Title: BAG6 (Large proline-rich protein BAG6), Sus scrofa

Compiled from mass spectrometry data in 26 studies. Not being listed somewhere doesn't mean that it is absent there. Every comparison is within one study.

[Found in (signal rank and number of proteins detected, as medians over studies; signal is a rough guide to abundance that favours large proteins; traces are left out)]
  pancreatic ductal organoids [no. 1100 of 8300 (1 study)]
  pancreas [no. 1300 of 6500 (2 studies)]
  fermented sausage (Sus scrofa with Lactococcus lactis) [no. 740 of 1900 (1 study)]
  anterior pituitary cells [no. 1500 of 6400 (1 study)]
  caudate nucleus [no. 1500 of 5100 (1 study)]
  granulosa cells [no. 1300 of 3700 (2 studies, 1200 to 1400)]
  pituitary gland [no. 1700 of 6400 (1 study)]
  muscle satellite cells [no. 1100 of 2700 (1 study)]
  sperm [no. 840 of 1500 (2 studies, 650 to 1000)]
  cerebral cortex [no. 1600 of 4600 (1 study)]
  left ventricle [no. 1600 of 5000 (1 study)]
  IPEC-J2 cells [no. 1100 of 2000 (1 study)]
  liver [no. 1800 of 5600 (1 study)]
  endometrium [no. 1800 of 5100 (1 study)]
  right ventricle [no. 1800 of 5000 (1 study)]
  sperm [no. 1100 of 1700 (1 study)]
  heart [no. 1300 of 2400 (1 study)]
  right atrium [no. 1900 of 5200 (1 study)]
  left atrium [no. 1900 of 5200 (1 study)]
  skeletal muscle [no. 1500 of 3000 (1 study)]
  heart left ventricle [no. 1800 of 3500 (1 study)]
  peripheral blood mononuclear cells [no. 1700 of 2800 (1 study)]
  duodenum [no. 1900 of 3500 (1 study)]
  longissimus dorsi muscle [no. 2300 of 5100 (1 study)]
  lung [no. 2800 of 6100 (1 study)]
  lung [no. 2600 of 4600 (1 study)]
  kidney [no. 2200 of 3300 (1 study)]